== FMNL3 Formin like 3, Sus scrofa ==

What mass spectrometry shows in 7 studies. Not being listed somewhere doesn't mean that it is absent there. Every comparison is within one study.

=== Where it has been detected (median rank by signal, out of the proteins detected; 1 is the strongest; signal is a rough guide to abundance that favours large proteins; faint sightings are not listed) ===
oocytes [rank 910 of 1700 (1 study)]
lung [rank 2100 of 4600 (1 study)]
endometrium [rank 3000 of 5100 (1 study)]
lung [rank 3700 of 6100 (1 study)]
anterior pituitary cells [rank 4100 of 6400 (1 study)]
pancreas [rank 4400 of 6500 (2 studies, 4100 to 4700)]